**Phosphopyruvate hydratase (LOC100787663) in Glycine max**

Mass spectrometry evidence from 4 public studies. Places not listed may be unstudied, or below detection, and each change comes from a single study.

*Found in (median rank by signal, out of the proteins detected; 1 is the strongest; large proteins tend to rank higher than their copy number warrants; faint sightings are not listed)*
* radicle — #500 of 3100 (1 study)
* alternative protein food — #660 of 4300 (1 study)
* tofu — #770 of 1300 (1 study)
* root — #2400 of 5500 (1 study)

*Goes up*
* radicles of germinating soybean seeds | 50 mM CaCl2 vs water | 1.9-fold (n=3)
* roots including hypocotyl of 4-day-old soybean seedlings, cultivar Enrei | flooding (2 days) vs non-flooded, in wild type | 2.1-fold (n=3)
* roots including hypocotyl of 4-day-old soybean seedlings, flooding-tolerant mutant line | flooding (2 days) vs non-flooded, in mutant line | 2.3-fold (n=3)